Title: Bos taurus ATXN2, Ataxin 2

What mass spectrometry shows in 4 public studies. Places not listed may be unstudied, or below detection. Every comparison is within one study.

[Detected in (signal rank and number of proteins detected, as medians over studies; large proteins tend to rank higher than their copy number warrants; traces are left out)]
MDBK cells (Bos taurus with Caprine alphaherpesvirus 1) [rank 1400 of 3100 (1 study)]
MDBK cells [rank 1500 of 3100 (1 study)]
granulosa cells [rank 2200 of 4100 (1 study)]
testis [rank 2600 of 4400 (1 study)]
myoblasts [rank 2800 of 4800 (1 study)]